**PA1549, Probable cation-transporting P-type ATPase, Pseudomonas aeruginosa**

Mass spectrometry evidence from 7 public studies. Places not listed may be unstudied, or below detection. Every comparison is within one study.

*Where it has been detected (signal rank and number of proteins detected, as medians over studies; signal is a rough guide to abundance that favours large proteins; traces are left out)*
- cultured cells (Pseudomonas aeruginosa with Pseudomonas phage WCHPA-P1): no. 1200 of 3400 (1 study)
- cultured cells (Pseudomonas aeruginosa with Pseudomonas phage phiKZ): no. 2200 of 3300 (1 study)
- cultured cells: no. 2300 of 3800 (4 studies, 1400 to 2700)

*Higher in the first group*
- oxaborole-resistant mutant 5 vs wild type, in Pseudomonas aeruginosa cultured in LB medium to early stationary phase: 1.5x (n=4)
- oxaborole-resistant mutant 7 vs wild type, in Pseudomonas aeruginosa cultured in LB medium to early stationary phase: 1.5x (n=4)

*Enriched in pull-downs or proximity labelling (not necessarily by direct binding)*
- heme probe IW02 vs DMSO, in probe-labelled, biotin-enriched proteins from Pseudomonas aeruginosa PAO1 cells: 2x (n=4)